# Serine/threonine-protein kinase mTOR (MTOR) in Macaca fascicularis

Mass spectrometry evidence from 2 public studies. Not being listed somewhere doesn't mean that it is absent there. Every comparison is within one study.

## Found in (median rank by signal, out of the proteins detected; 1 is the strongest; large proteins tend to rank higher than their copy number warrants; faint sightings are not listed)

• liver | #1000 of 4300 (1 study)
• cerebral cortex | #1700 of 5300 (1 study)
• spinal cord | #2000 of 5200 (1 study)